**Fkbp1b, Peptidyl-prolyl cis-trans isomerase FKBP1B, Rattus norvegicus**

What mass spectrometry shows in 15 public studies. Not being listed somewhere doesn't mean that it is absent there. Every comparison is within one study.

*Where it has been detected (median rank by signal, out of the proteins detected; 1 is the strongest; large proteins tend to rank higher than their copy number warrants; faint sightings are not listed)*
- trigeminal ganglion | no. 740 of 4800 (1 study)
- spinal cord | no. 1400 of 6200 (3 studies, 1400 to 2700)
- frontal cortex | no. 1700 of 4800 (1 study)
- hippocampus | no. 1900 of 4800 (5 studies, 860 to 5300)
- brain | no. 2000 of 3300 (3 studies, 1800 to 2800)
- medial amygdala | no. 2800 of 4500 (1 study)

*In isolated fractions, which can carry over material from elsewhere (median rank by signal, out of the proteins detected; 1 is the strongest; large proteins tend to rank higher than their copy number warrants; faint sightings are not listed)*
- brain, synaptic vesicles | no. 440 of 3200 (1 study)